# Metabolites identified in human whole blood from maple syrup urine disease patients, liver-transplant recipients and healthy controls

Whole blood was drawn from people with maple syrup urine disease (MSUD), from people with MSUD who had received a liver transplant, and from healthy controls, then extracted with cold methanol, acetonitrile and water. MSUD is an inherited defect of the branched-chain ketoacid dehydrogenase complex, which breaks down leucine, isoleucine and valine; patients follow a diet low in these amino acids, and a donor liver supplies working enzyme. The compounds listed are those identified by library matching of fragment spectra across the pooled samples.

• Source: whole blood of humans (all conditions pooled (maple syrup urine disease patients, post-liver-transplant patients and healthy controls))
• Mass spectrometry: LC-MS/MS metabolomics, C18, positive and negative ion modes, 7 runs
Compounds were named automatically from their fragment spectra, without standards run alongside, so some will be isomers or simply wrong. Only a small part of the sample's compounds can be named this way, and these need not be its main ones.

| Compound | Runs found in |
| --- | --- |
| Asp-Phe | 7/7 |
| Citrulline | 7/7 |
| Pantothenic acid | 7/7 |
| N6-Succinyl-AMP | 6/7 |
| Tryptophan | 6/7 |
| Glutamine | 5/7 |
| 5'-Methylthioadenosine | 4/7 |
| Aspartic acid | 4/7 |
| CAR 2:0 | 4/7 |
| Choline | 4/7 |
| Cysteine | 4/7 |
| Glutamic acid | 4/7 |
| Glycerophosphocholine | 4/7 |
| Histidine | 4/7 |
| Inosine | 4/7 |
| Methionine | 4/7 |
| N1-Acetylspermidine | 4/7 |
| Nicotinamide | 4/7 |
| Phenylacetylglycine | 4/7 |
| Phenylalanine | 4/7 |
| Phosphocholine | 4/7 |
| Proline | 4/7 |
| S-Adenosylmethionine | 4/7 |
| Sebacic acid | 4/7 |
| 3'-AMP | 3/7 |
| 3'-Dephosphocoenzyme A | 3/7 |
| Guanosine | 3/7 |
| IMP | 3/7 |
| N-Acetylmethionine | 3/7 |
| N1-Acetylspermine | 3/7 |
| N6-Succinyladenosine | 3/7 |
| Spermidine | 3/7 |
| Tyrosine | 3/7 |
| Arginine | 2/7 |

Alongside common amino acids, the list holds several compounds of nucleotide and methionine metabolism typical of red cells, including S-adenosylmethionine, 5'-methylthioadenosine, inosine, IMP and the adenylosuccinate-related N6-succinyl-AMP and N6-succinyladenosine. Polyamines and their acetylated forms (spermidine, N1-acetylspermidine, N1-acetylspermine) and choline metabolites are also present. The list is short and unranked, so many major blood metabolites simply were not matched rather than being missing from the samples. The post-transplant group came from only two patients; its third replicate is a 1:1 mix of their two samples.